Mus musculus Stathmin-4 (Stmn4)

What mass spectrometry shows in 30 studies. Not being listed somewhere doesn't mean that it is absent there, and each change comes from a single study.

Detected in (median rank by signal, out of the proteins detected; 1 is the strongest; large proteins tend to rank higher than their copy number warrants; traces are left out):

- striatum [#2400 of 7200 (2 studies, 1400 to 3300)]
- cortical neurons [#2500 of 6000 (5 studies, 5 to 4500)]
- primary neurons [#3900 of 9200 (1 study)]
- hippocampal neurons [#4200 of 8000 (1 study)]
- hippocampal graft (Homo sapiens with Mus musculus) [#4200 of 7600 (1 study)]
- brain [#4400 of 7500 (7 studies, 3500 to 6400)]
- hippocampus [#4500 of 7700 (3 studies, 4100 to 5500)]
- cerebral cortex [#4600 of 7000 (3 studies, 4600 to 5900)]
- thalamus [#5200 of 8800 (1 study)]

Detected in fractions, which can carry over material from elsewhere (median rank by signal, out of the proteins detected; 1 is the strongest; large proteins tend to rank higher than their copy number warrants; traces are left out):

- brain, myelin [#230 of 1000 (1 study)]
- brain and spinal cord, myelin [#590 of 4400 (1 study)]
- striatum, synaptosomes [#1300 of 7800 (1 study)]

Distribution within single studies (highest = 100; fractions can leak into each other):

- dorsal spinal cord 100
- striatum 100, tectum 86, septum 62, frontal cortex 55, down to cerebellum 42

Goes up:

- neocortex lysate of CD-1 mice | P0 vs E17 | 1.6x (n=3)

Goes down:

- brain of C57BL/6J mice | 4 weeks vs 1 week of age | 2.2x (n=9)

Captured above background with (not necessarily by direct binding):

- biotin-phenol proximity-labeled streptavidin pull-downs from AAV-infected primary mouse cortical neurons | APEX2-CDK3 proximity labeling vs control AAV | 5.9x (n=3)
- anti-HA lysosome immunoprecipitates from mouse Neuro-2a neuroblastoma cells | TMEM192-3xHA anti-HA LysoIP vs untagged background, cells without human APOE | 9.5x (n=3)

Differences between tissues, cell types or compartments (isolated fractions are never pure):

- Mus musculus | dorsal spinal cord vs dorsal root ganglia | quantified only in Spinal cord (n=6)